**Plasmodium falciparum PF3D7_1430700 Glutamate dehydrogenase**

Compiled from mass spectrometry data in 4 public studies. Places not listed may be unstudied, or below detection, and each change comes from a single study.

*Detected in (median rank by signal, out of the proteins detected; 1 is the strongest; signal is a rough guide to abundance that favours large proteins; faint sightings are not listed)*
* asexual blood stage (Plasmodium falciparum with Homo sapiens) — no. 1400 of 5900 (1 study)
* cultured cells (Plasmodium falciparum with Homo sapiens) — no. 1600 of 2600 (1 study)
* cultured cells — no. 2600 of 3800 (2 studies, 2300 to 2900)

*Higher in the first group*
* GD1 knockout vs wild type, day 3, in Plasmodium falciparum gametocytes in cultured human red blood cells: 1.6x (n=5)
* GD1 knockout vs wild type, day 5, in Plasmodium falciparum gametocytes in cultured human red blood cells: 1.6x (n=5)

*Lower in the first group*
* DPL deletion vs wild type, day 6, in Plasmodium falciparum IGP2 gametocytes in cultured human red blood cells: 1.9x (n=4)
* DPL deletion vs wild type, day 9, in Plasmodium falciparum IGP2 gametocytes in cultured human red blood cells: 1.9x (n=4)